## Sus scrofa ZFYVE19 (Zinc finger FYVE-type containing 19)

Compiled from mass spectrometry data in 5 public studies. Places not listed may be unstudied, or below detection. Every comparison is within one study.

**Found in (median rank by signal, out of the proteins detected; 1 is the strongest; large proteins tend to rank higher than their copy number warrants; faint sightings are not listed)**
duodenum	no. 2100 of 3500 (1 study)
left ventricle	no. 2700 of 5000 (1 study)
cerebral cortex	no. 2600 of 4600 (1 study)
right atrium	no. 2900 of 5200 (1 study)
right ventricle	no. 2900 of 5000 (1 study)
left atrium	no. 3000 of 5200 (1 study)
caudate nucleus	no. 3200 of 5100 (1 study)
pancreatic ductal organoids	no. 5000 of 8300 (1 study)

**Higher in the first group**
6 months vs 0 months old, large-body Lijiang pigs, in longissimus dorsi muscle of large-body Lijiang pigs: 2.2× (n=3)